# Tcp11l1 – T-complex 11 like 1 in Rattus norvegicus [A0A0G2K6F1]

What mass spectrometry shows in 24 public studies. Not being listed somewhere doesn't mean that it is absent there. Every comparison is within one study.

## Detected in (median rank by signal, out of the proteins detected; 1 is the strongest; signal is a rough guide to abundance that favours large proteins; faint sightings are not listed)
trigeminal ganglion [#550 of 4800 (1 study)]
cerebellar white matter [#1000 of 4900 (1 study)]
NR8383 cells [#1600 of 6000 (1 study)]
cerebellum molecular layer [#1600 of 5100 (1 study)]
nucleus accumbens [#1800 of 5900 (2 studies, 1700 to 1800)]
brain [#1800 of 5700 (2 studies)]
spinal cord [#2000 of 6700 (2 studies, 1900 to 2200)]
medial prefrontal cortex [#1700 of 4500 (1 study)]
neurointermediate lobe of pituitary [#2300 of 7400 (2 studies, 2000 to 2500)]
hippocampus [#2200 of 5200 (6 studies, 1800 to 2800)]
frontal cortex [#2300 of 5800 (2 studies, 2200 to 2400)]
cortical neurons [#2100 of 4700 (1 study)]
cultured neuronal cells [#2800 of 6300 (1 study)]
medial amygdala [#2300 of 4500 (1 study)]
neocortex [#2000 of 3300 (1 study)]
PC12 cells [#2300 of 3600 (1 study)]
heart primordium [#4000 of 7200 (1 study)]
INS-1E cells [#5200 of 10000 (1 study)]
primitive heart tube [#4600 of 7100 (1 study)]

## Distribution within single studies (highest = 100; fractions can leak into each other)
fractions of INS-1E cells: cytoplasm 100, whole 35, nucleus 6, membranes 2

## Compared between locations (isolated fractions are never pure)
cytoplasm vs total lysate [Rattus norvegicus INS-1E cells]: 1.8x higher (n=3)
membrane fraction vs total lysate [Rattus norvegicus INS-1E cells]: 22x lower (n=3)
nucleus vs total lysate [Rattus norvegicus INS-1E cells]: 5.9x lower (n=3)